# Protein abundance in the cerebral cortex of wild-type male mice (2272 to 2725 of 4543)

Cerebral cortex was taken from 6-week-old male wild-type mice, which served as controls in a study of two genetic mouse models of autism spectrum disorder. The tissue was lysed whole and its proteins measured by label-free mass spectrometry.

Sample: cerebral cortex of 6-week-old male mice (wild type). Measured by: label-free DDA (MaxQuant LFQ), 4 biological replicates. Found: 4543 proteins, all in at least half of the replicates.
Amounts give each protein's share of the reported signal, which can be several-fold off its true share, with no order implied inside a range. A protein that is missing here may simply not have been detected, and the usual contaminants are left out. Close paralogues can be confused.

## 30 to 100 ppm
Abca12, Glucosylceramide transporter ABCA12
Abcb7, Iron-sulfur clusters transporter ABCB7, mitochondrial
Abcb8, Mitochondrial potassium channel ATP-binding subunit
Acbd6, Acyl-CoA-binding domain-containing protein 6
Acsl3, Fatty acid CoA ligase Acsl3
Acsl5, Long-chain-fatty-acid--CoA ligase 5
Actl6b, Actin-like protein 6B
Adgrb1, Adhesion G protein-coupled receptor B1
Adgrb3, Adhesion G protein-coupled receptor B3
Adprs, ADP-ribosylhydrolase ARH3
Afdn, Afadin
Aimp2, Aminoacyl tRNA synthase complex-interacting multifunctional protein 2
Ajm1, Apical junction component 1 homolog
Akt1, RAC-alpha serine/threonine-protein kinase
Akt3, RAC-gamma serine/threonine-protein kinase
Aktip, AKT-interacting protein
Aldh18a1, Delta-1-pyrroline-5-carboxylate synthase
Ampd2, AMP deaminase 2
Ankfy1, Rabankyrin-5
Anxa11, Annexin A11
Ap3m1, AP-3 complex subunit mu-1
Apbb1, Amyloid beta precursor protein binding family B member 1
Apeh, Acylamino-acid-releasing enzyme
Apex1, DNA repair nuclease/redox regulator APEX1
Apip, Methylthioribulose-1-phosphate dehydratase
Aplp2, Amyloid beta precursor like protein 2
Apool, MICOS complex subunit Mic27
Arfgef2, Brefeldin A-inhibited guanine nucleotide-exchange protein 2
Arfgef3, Brefeldin A-inhibited guanine nucleotide-exchange protein 3
Arhgap26, Rho GTPase-activating protein 26
Arhgdib, Rho GDP-dissociation inhibitor 2
Arhgef9, Rho guanine nucleotide exchange factor 9
Arl15, ADP-ribosylation factor-like protein 15
Arl6, ADP-ribosylation factor-like protein 6
Armc10, Armadillo repeat-containing protein 10
Armc8, Armadillo repeat-containing protein 8
Armt1, Damage-control phosphatase ARMT1
Arsb, Arylsulfatase B
Asap2, Arf-GAP with SH3 domain, ANK repeat and PH domain-containing protein 2
Asl, Argininosuccinate lyase
Asns, Asparagine synthetase [glutamine-hydrolyzing]
Aspscr1, Tether containing UBX domain for GLUT4
Atat1, Alpha-tubulin N-acetyltransferase 1
Atp9a, Probable phospholipid-transporting ATPase IIA
Atxn2, Ataxin-2
Atxn2l, Ataxin-2-like protein
Avl9, Late secretory pathway protein AVL9 homolog
Bcas3, BCAS3 microtubule associated cell migration factor
Bckdhb, 2-oxoisovalerate dehydrogenase subunit beta, mitochondrial
Bclaf1, Bcl-2-associated transcription factor 1
Bpgm, Bisphosphoglycerate mutase
Bri3bp, BRI3-binding protein
Brinp1, BMP/retinoic acid-inducible neural-specific protein 1
Bscl2, Seipin
Bzw1, eIF5-mimic protein 2
C2cd4c, C2 calcium-dependent domain-containing protein 4C
Cacna1a, Voltage-dependent P/Q-type calcium channel subunit alpha-1A
Cacna1e, Voltage-dependent R-type calcium channel subunit alpha-1E
Camk1, Calcium/calmodulin-dependent protein kinase type 1
Carm1, Histone-arginine methyltransferase CARM1
Cavin1, Caveolae-associated protein 1
Ccdc177, Coiled-coil domain-containing protein 177
Ccdc25, Coiled-coil domain-containing protein 25
Ccdc47, PAT complex subunit CCDC47
Ccdc6, Coiled-coil domain-containing protein 6
Cdc42bpb, Serine/threonine-protein kinase MRCK beta
Cdkl5, Cyclin-dependent kinase-like 5
Cds1, Phosphatidate cytidylyltransferase 1
Cep170b, Centrosomal protein of 170 kDa protein B
Cetn2, Centrin-2
Cfdp1, Craniofacial development protein 1
Chchd2, Coiled-coil-helix-coiled-coil-helix domain-containing protein 2
Chid1, Chitinase domain-containing protein 1
Chm, Rab proteins geranylgeranyltransferase component A 1
Chmp3, Charged multivesicular body protein 3
Chmp7, Charged multivesicular body protein 7
Chp1, Calcineurin B homologous protein 1
Cirbp, Cold-inducible RNA-binding protein
Cisd2, CDGSH iron-sulfur domain-containing protein 2
Cit, Citron Rho-interacting kinase
Clasp1, CLIP-associating protein 1
Clcn4, H(+)/Cl(-) exchange transporter 4
Clip1, CAP-Gly domain-containing linker protein 1
Clpx, ATP-dependent clpX-like chaperone, mitochondrial
Clstn1, Calsyntenin-1
Clvs2, Clavesin-2
Cmpk2, UMP-CMP kinase 2, mitochondrial
Cnot1, CCR4-NOT transcription complex subunit 1
Col4a2, Collagen alpha-2(IV) chain
Commd3, COMM domain-containing protein 3
Commd9, COMM domain-containing protein 9
Copg2, Coatomer subunit gamma-2
Cox7a2l, Cytochrome c oxidase subunit 7A2-like, mitochondrial
Cpeb3, Cytoplasmic polyadenylation element-binding protein 3
Cpne1, Copine-1
Cpne4, Copine-4
Cpne5, Copine-5
Creld1, Protein disulfide isomerase Creld1
Cryzl1, Quinone oxidoreductase-like protein 1
Csnk1a1, Casein kinase I isoform alpha
Csnk1d, Casein kinase I isoform delta
Ctsa, Lysosomal protective protein
Cxadr, Coxsackievirus and adenovirus receptor homolog
Cyb5r1, NADH-cytochrome b5 reductase 1
Dap3, Small ribosomal subunit protein mS29
Dcc, Netrin receptor DCC
Dctn5, Dynactin subunit 5
Dctn6, Dynactin subunit 6
Ddah2, Putative hydrolase DDAH2
Ddhd2, Triacylglycerol hydrolase DDHD2
Ddx19a, ATP-dependent RNA helicase DDX19A
Denr, Density-regulated protein
Dnah8, Dynein axonemal heavy chain 8
Dnaja4, DnaJ homolog subfamily A member 4
Dnajb4, DnaJ homolog subfamily B member 4
Dnajc16, DnaJ homolog subfamily C member 16
Dnajc8, DnaJ homolog subfamily C member 8
Dnal1, Dynein axonemal light chain 1
Dock3, Dedicator of cytokinesis protein 3
Drap1, Dr1-associated corepressor
Echdc1, Ethylmalonyl-CoA decarboxylase
Eea1, Early endosome antigen 1
Eef1e1, Eukaryotic translation elongation factor 1 epsilon-1
Efr3a, Protein EFR3 homolog A
Eif4g3, Eukaryotic translation initiation factor 4 gamma 3
Eif5b, Eukaryotic translation initiation factor 5B
Elavl3, ELAV-like protein 3
Emc1, ER membrane protein complex subunit 1
Emc7, Endoplasmic reticulum membrane protein complex subunit 7
Eml1, Echinoderm microtubule-associated protein-like 1
Eml2, Echinoderm microtubule-associated protein-like 2
Enah, Protein enabled homolog
Enpp5, Ectonucleotide pyrophosphatase/phosphodiesterase family member 5
Entpd2, Ectonucleoside triphosphate diphosphohydrolase 2
Ephx1, Epoxide hydrolase 1
Erc1, ELKS/Rab6-interacting/CAST family member 1
Espl1, Separin
Etf1, Eukaryotic peptide chain release factor subunit 1
Exoc3, Exocyst complex component 3
Exoc7, Exocyst complex component 7
Exoc8, Exocyst complex component 8
Fah, Fumarylacetoacetase
Faim2, Protein lifeguard 2
Fam177a1, Protein FAM177A1
Fam234b, Protein FAM234B
Fam241b, Protein FAM241B
Fam81a, Protein FAM81A
Fbl, rRNA 2'-O-methyltransferase fibrillarin
Fga, Fibrinogen alpha chain
Fgg, Fibrinogen gamma chain
Fmr1, Fragile X messenger ribonucleoprotein 1
Fnbp1l, Formin-binding protein 1-like
Fnta, Protein farnesyltransferase/geranylgeranyltransferase type-1 subunit alpha
Fundc2, FUN14 domain-containing protein 2
Fxn, Frataxin, mitochondrial
Fxr1, RNA-binding protein FXR1
G3bp1, Ras GTPase-activating protein-binding protein 1
Gaa, Lysosomal alpha-glucosidase
Galk1, Galactokinase
Gapvd1, GTPase-activating protein and VPS9 domain-containing protein 1
Gc, Vitamin D-binding protein
Gclm, Glutamate--cysteine ligase regulatory subunit
Gcn1, Stalled ribosome sensor GCN1
Gdpd1, Lysophospholipase D GDPD1
Get4, Golgi to ER traffic protein 4 homolog
Gga3, ADP-ribosylation factor-binding protein GGA3
Ggct, Gamma-glutamylcyclotransferase
Gipc1, PDZ domain-containing protein GIPC1
Gjc3, Gap junction gamma-3 protein
Gldc, Glycine dehydrogenase (decarboxylating), mitochondrial
Gmpr, GMP reductase 1
Gnal, Guanine nucleotide-binding protein G(olf) subunit alpha
Golga2, Golgin subfamily A member 2
Grm7, Metabotropic glutamate receptor 7
Gss, Glutathione synthetase
Gtf2i, General transcription factor II-I
Gtpbp1, GTP-binding protein 1
Gyg1, Glycogenin-1
H2ac20/Hist2h2aa1, Histone H2A type 2-C
Hccs, Holocytochrome c-type synthase
Hcn1, Potassium/sodium hyperpolarization-activated cyclic nucleotide-gated channel 1
Hcn2, Potassium/sodium hyperpolarization-activated cyclic nucleotide-gated channel 2
Higd1a, HIG1 domain family member 1A, mitochondrial
Hook3, Protein Hook homolog 3
Hsd17b11, Estradiol 17-beta-dehydrogenase 11
Hspb1, Heat shock protein beta-1
Hspg2, Basement membrane-specific heparan sulfate proteoglycan core protein
Ica1, Islet cell autoantigen 1
Ildr2, Immunoglobulin-like domain-containing receptor 2
Ilk, Scaffold protein ILK
Inpp5a, Inositol polyphosphate-5-phosphatase A
Iqsec3, IQ motif and SEC7 domain-containing protein 3
Irgq, Immunity-related GTPase family Q protein
Isca1, Iron-sulfur cluster assembly 1 homolog, mitochondrial
Isoc2a, Isochorismatase domain-containing protein 2A
Ist1, IST1 homolog
Itfg1, T-cell immunomodulatory protein
Itgb1, Integrin beta-1
Itm2c, Integral membrane protein 2C
Kcnab1, Voltage-gated potassium channel subunit beta-1
Kcnb1, Potassium voltage-gated channel subfamily B member 1
Kcnc2, Voltage-gated potassium channel KCNC2
Kcnd2, A-type voltage-gated potassium channel KCND2
Kcnip4, Kv channel-interacting protein 4
Kcnj10, ATP-sensitive inward rectifier potassium channel 10
Kcnj3, G protein-activated inward rectifier potassium channel 1
Kcnq3, Potassium voltage-gated channel subfamily KQT member 3
Kdelr1, ER lumen protein-retaining receptor 1
Kifbp, KIF-binding protein
Letmd1, LETM1 domain-containing protein 1
Limd2, LIM domain-containing protein 2
Lin7b, Protein lin-7 homolog B
Llgl1, Lethal(2) giant larvae protein homolog 1
Lman2, Vesicular integral-membrane protein VIP36
Lmbrd2, G-protein coupled receptor-associated protein LMBRD2
Lrrc4b, Leucine-rich repeat-containing protein 4B
Lrrc8a, Volume-regulated anion channel subunit LRRC8A
Lrrc8b, Volume-regulated anion channel subunit LRRC8B
Lsm12, Protein LSM12
Lsm2, U6 snRNA-associated Sm-like protein LSm2
Lsm3, U6 snRNA-associated Sm-like protein LSm3
Lsm4, U6 snRNA-associated Sm-like protein LSm4
Lsm8, U6 snRNA-associated Sm-like protein LSm8
Lysmd2, LysM and putative peptidoglycan-binding domain-containing protein 2
Magi1, Membrane-associated guanylate kinase, WW and PDZ domain-containing protein 1
Magi2, Membrane-associated guanylate kinase, WW and PDZ domain-containing protein 2
Maip1, m-AAA protease-interacting protein 1, mitochondrial
Map1s, Microtubule-associated protein 1S
Map2k6, Dual specificity mitogen-activated protein kinase kinase 6
Map7d1, MAP7 domain-containing protein 1
Mars1, Methionine--tRNA ligase, cytoplasmic
Mcfd2, Multiple coagulation factor deficiency protein 2 homolog
Mcrip1, Mapk-regulated corepressor-interacting protein 1
Mdp1, Magnesium-dependent phosphatase 1
Mia2, Melanoma inhibitory activity protein 2
Micu1, Calcium uptake protein 1, mitochondrial
Micu3, Calcium uptake protein 3, mitochondrial
Mlst8, Target of rapamycin complex subunit LST8
Mrpl48, Large ribosomal subunit protein mL48
Mrtfb, Myocardin-related transcription factor B
Msra, Mitochondrial peptide methionine sulfoxide reductase
Mt3, Metallothionein-3
Mtmr9, Myotubularin-related protein 9
Mug1, Murinoglobulin-1
Myh14, Myosin-14
Myo6, Unconventional myosin-VI
Naa15, N-alpha-acetyltransferase 15, NatA auxiliary subunit
Nadk2, NAD kinase 2, mitochondrial
Nck2, Cytoplasmic protein NCK2
Ncln, BOS complex subunit NCLN
Necab2, N-terminal EF-hand calcium-binding protein 2
Nedd4, E3 ubiquitin-protein ligase NEDD4
Nid1, Nidogen-1
Nlgn1, Neuroligin-1
Nme3, Nucleoside diphosphate kinase 3
Nmral1, NmrA-like family domain-containing protein 1
Nnt, NAD(P) transhydrogenase, mitochondrial
Npc2, NPC intracellular cholesterol transporter 2
Nploc4, Nuclear protein localization protein 4 homolog
Nrxn2, Neurexin-2
Nsmf, NMDA receptor synaptonuclear signaling and neuronal migration factor
Nt5c3a, Cytosolic 5'-nucleotidase 3A
Nt5c3b, 7-methylguanosine phosphate-specific 5'-nucleotidase
Ntrk3, NT-3 growth factor receptor
Nudt11/Nudt10, Diphosphoinositol polyphosphate phosphohydrolase 3-beta
Nup160, Nuclear pore complex protein Nup160
Nup85, Nuclear pore complex protein Nup85
Ocrl, Inositol polyphosphate 5-phosphatase OCRL
Olfm2, Noelin-2
Osbp, Oxysterol-binding protein 1
Osbpl2, Oxysterol-binding protein-related protein 2
P2ry12, P2Y purinoceptor 12
Pak5, Serine/threonine-protein kinase PAK 5
Paox, Peroxisomal N(1)-acetyl-spermine/spermidine oxidase
Papss1, Bifunctional 3'-phosphoadenosine 5'-phosphosulfate synthase 1
Pcbp3, Poly(rC)-binding protein 3
Pcsk2, Neuroendocrine convertase 2
Pcyox1l, Prenylcysteine oxidase 1-like
Pde6d, Retinal rod rhodopsin-sensitive cGMP 3',5'-cyclic phosphodiesterase subunit delta
Pdk1, [Pyruvate dehydrogenase (acetyl-transferring)] kinase isozyme 1, mitochondrial
Pdlim1, PDZ and LIM domain protein 1
Pdpk1, 3-phosphoinositide-dependent protein kinase 1
Pepd, Xaa-Pro dipeptidase
Pex19, Peroxisomal biogenesis factor 19
Pfas, Phosphoribosylformylglycinamidine synthase
Pgrmc2, Membrane-associated progesterone receptor component 2
Pgs1, CDP-diacylglycerol--glycerol-3-phosphate 3-phosphatidyltransferase, mitochondrial
Phactr3, Phosphatase and actin regulator 3
Phaf1, Phagosome assembly factor 1
Phkb, Phosphorylase b kinase regulatory subunit beta
Pigk, GPI-anchor transamidase
Pih1d1, PIH1 domain-containing protein 1
Pik3cb, Phosphatidylinositol 4,5-bisphosphate 3-kinase catalytic subunit beta isoform
Pitrm1, Presequence protease, mitochondrial
Plaa, Phospholipase A-2-activating protein
Plgrkt, Plasminogen receptor (KT)
Plppr2, Phospholipid phosphatase-related protein type 2
Plxnd1, Plexin-D1
Pon2, Serum paraoxonase/arylesterase 2
Ppfia2, Liprin-alpha-2
Ppm1b, Protein phosphatase 1B
Ppm1g, Protein phosphatase 1G
Ppp1r21, Protein phosphatase 1 regulatory subunit 21
Ppp2r2c, Serine/threonine-protein phosphatase 2A 55 kDa regulatory subunit B gamma isoform
Ppp2r5b, Serine/threonine-protein phosphatase 2A 56 kDa regulatory subunit beta isoform
Ppp6r2, Serine/threonine-protein phosphatase 6 regulatory subunit 2
Preb, Guanine nucleotide-exchange factor SEC12
Prkab2, 5'-AMP-activated protein kinase subunit beta-2
Prmt5, Protein arginine N-methyltransferase 5
Prps2, Ribose-phosphate pyrophosphokinase 2
Psmd9, 26S proteasome non-ATPase regulatory subunit 9
Psme3, Proteasome activator complex subunit 3
Psmf1, Proteasome inhibitor PI31 subunit
Pten, Phosphatidylinositol 3,4,5-trisphosphate 3-phosphatase and dual-specificity protein phosphatase PTEN
Ptgr3, Prostaglandin reductase-3
Ptpn23, Tyrosine-protein phosphatase non-receptor type 23
Ptrh2, Peptidyl-tRNA hydrolase 2, mitochondrial
Rab11fip2, Rab11 family-interacting protein 2
Rab23, Ras-related protein Rab-23
Rab4a, Ras-related protein Rab-4A
Rab9a, Ras-related protein Rab-9A
Rabep1, Rab GTPase-binding effector protein 1
Rabggtb, Geranylgeranyl transferase type-2 subunit beta
Rae1, mRNA export factor
Ralbp1, RalA-binding protein 1
Ralgapb, Ral GTPase-activating protein subunit beta
Raly, RNA-binding protein Raly
Rasgrf1, Ras-specific guanine nucleotide-releasing factor 1
Rasgrf2, Ras-specific guanine nucleotide-releasing factor 2
Rbbp7, Histone-binding protein RBBP7
Rbm25, RNA-binding protein 25
Rbmx, RNA-binding motif protein, X chromosome
Rdh14, Retinol dehydrogenase 14
Reep1, Receptor expression-enhancing protein 1
Retreg2, Reticulophagy regulator 2
Rexo2, Oligoribonuclease, mitochondrial
Rftn2, Raftlin-2
Rgs20, Regulator of G-protein signaling 20
Rimoc1, RAB7A-interacting MON1-CCZ1 complex subunit 1
Rin1, Ras and Rab interactor 1
Rnf14, E3 ubiquitin-protein ligase RNF14
Rnf214, RING finger protein 214
Rnps1, RNA-binding protein with serine-rich domain 1
RO60, RNA-binding protein Ro60
Romo1, Reactive oxygen species modulator 1
Rps29, Small ribosomal subunit protein uS14
Rps6ka2, Ribosomal protein S6 kinase alpha-2
Rptor, Regulatory-associated protein of mTOR
Rragc/Rragd, Ras-related GTP-binding protein C
S100a1, Protein S100-A1
Sar1a, Small COPII coat GTPase SAR1A
Sarnp, SAP domain-containing ribonucleoprotein
Scarb2, Lysosome membrane protein 2
Scfd1, Sec1 family domain-containing protein 1
Scg2, Secretogranin-2
Scg3, Secretogranin-3
Scn1a, Sodium channel protein type 1 subunit alpha
Sdcbp, Syntenin-1
Sdr39u1, Epimerase family protein SDR39U1
Sec23ip, SEC23-interacting protein
Selenbp1/Selenbp2, Methanethiol oxidase
Serpina1c/Serpina1a, Alpha-1-antitrypsin 1-3
Serpina1d, Alpha-1-antitrypsin 1-4
Serpina3m, Serine protease inhibitor A3M
Sf3a3, Splicing factor 3A subunit 3
Sgsm1, Small G protein signaling modulator 1
Sik3, Serine/threonine-protein kinase SIK3
Slc12a6, Solute carrier family 12 member 6
Slc25a20, Mitochondrial carnitine/acylcarnitine carrier protein
Slc25a25, Mitochondrial adenyl nucleotide antiporter SLC25A25
Slc25a42, Mitochondrial coenzyme A transporter SLC25A42
Slc27a1, Long-chain fatty acid transport protein 1
Slc2a13, Proton myo-inositol cotransporter
Slc35f1, Solute carrier family 35 member F1
Slc39a10, Zinc transporter ZIP10
Slc4a1, Band 3 anion transport protein
Slc4a8, Electroneutral sodium bicarbonate exchanger 1
Slc6a9, Sodium- and chloride-dependent glycine transporter 1
Smarcc2, SWI/SNF complex subunit SMARCC2
Smc3, Structural maintenance of chromosomes protein 3
Smyd5, Protein-lysine N-trimethyltransferase SMYD5
Snrnp40, U5 small nuclear ribonucleoprotein 40 kDa protein
Snrpg, Small nuclear ribonucleoprotein G
Snu13, NHP2-like protein 1
Sorbs1, Sorbin and SH3 domain-containing protein 1
Sord, Sorbitol dehydrogenase
Spag7, Sperm-associated antigen 7
Spag9, C-Jun-amino-terminal kinase-interacting protein 4
Specc1, Cytospin-B
Sqstm1, Sequestosome-1
Srgap2, SLIT-ROBO Rho GTPase-activating protein 2
Srrt, Serrate RNA effector molecule homolog
Srsf10, Serine/arginine-rich splicing factor 10
Srsf4, Serine/arginine-rich splicing factor 4
Ssbp1, Single-stranded DNA-binding protein, mitochondrial
Ssr1, Translocon-associated protein subunit alpha
Stk11, Serine/threonine-protein kinase STK11
Strip1, Striatin-interacting protein 1
Stt3a, Dolichyl-diphosphooligosaccharide--protein glycosyltransferase subunit STT3A
Stum, Protein stum homolog
Suclg2, Succinate--CoA ligase [GDP-forming] subunit beta, mitochondrial
Sumo1, Small ubiquitin-related modifier 1
Svop, Synaptic vesicle 2-related protein
Tagln, Transgelin
Tagln2, Transgelin-2
Tamm41, Phosphatidate cytidylyltransferase, mitochondrial
Tapt1, Transmembrane anterior posterior transformation protein 1
Tcea1, Transcription elongation factor A protein 1
Them6, Protein THEM6
Thnsl1, Threonine synthase-like 1
Thumpd1, THUMP domain-containing protein 1
Tial1, Nucleolysin TIAR
Tigar, Fructose-2,6-bisphosphatase TIGAR
Tjp1, Tight junction protein 1
Tln1, Talin-1
Tmem222, Transmembrane protein 222
Tmpo, Lamina-associated polypeptide 2, isoforms beta/delta/epsilon/gamma
Tnks1bp1, 182 kDa tankyrase-1-binding protein
Tomm22, Mitochondrial import receptor subunit TOM22 homolog
Tor1aip1, Torsin-1A-interacting protein 1
Trappc2, Trafficking protein particle complex subunit 2
Trappc4, Trafficking protein particle complex subunit 4
Trappc5, Trafficking protein particle complex subunit 5
Trim32, E3 ubiquitin-protein ligase TRIM32
Ttc9c, Tetratricopeptide repeat protein 9C
Ttll12, Tubulin--tyrosine ligase-like protein 12
Ttpal, Alpha-tocopherol transfer protein-like
Tusc3, Dolichyl-diphosphooligosaccharide--protein glycosyltransferase subunit TUSC3
Txndc5, Thioredoxin domain-containing protein 5
Ube2z, Ubiquitin-conjugating enzyme E2 Z
Ube3c, Ubiquitin-protein ligase E3C
Ube4a, Ubiquitin conjugation factor E4 A
Ubfd1, Ubiquitin domain-containing protein UBFD1
Uchl5, Ubiquitin carboxyl-terminal hydrolase isozyme L5
Ufd1, Ubiquitin recognition factor in ER-associated degradation protein 1
Uqcc1, Ubiquinol-cytochrome c reductase complex assembly factor 1
Usp15, Ubiquitin carboxyl-terminal hydrolase 15
Vamp3, Vesicle-associated membrane protein 3
Vcpip1, Deubiquitinating protein VCPIP1
Vps13a, Intermembrane lipid transfer protein VPS13A
Vps33a, Vacuolar protein sorting-associated protein 33A
Vps50, Syndetin
Vps51, Vacuolar protein sorting-associated protein 51 homolog
Vps53, Vacuolar protein sorting-associated protein 53 homolog
Wasf3, Actin-binding protein WASF3
Wdr45b, WD repeat domain phosphoinositide-interacting protein 3
Wnk2, Serine/threonine-protein kinase WNK2
Xkr4, XK-related protein 4
Ybx1, Y-box-binding protein 1
Yif1b, Protein YIF1B
Zer1, Protein zer-1 homolog
Zfr, Zinc finger RNA-binding protein
Znf207, BUB3-interacting and GLEBS motif-containing protein ZNF207
Zranb2, Zinc finger Ran-binding domain-containing protein 2